# TUBGCP2 Gamma-tubulin complex component in Bos taurus

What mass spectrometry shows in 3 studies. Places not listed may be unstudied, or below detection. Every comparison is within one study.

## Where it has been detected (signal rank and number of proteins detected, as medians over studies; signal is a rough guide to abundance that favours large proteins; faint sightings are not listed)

• 4-6 cell embryo — no. 1100 of 1600 (1 study)
• embryo — no. 1200 of 1700 (1 study)
• blastocyst — no. 1300 of 2000 (1 study)
• kidney — no. 3500 of 5200 (1 study)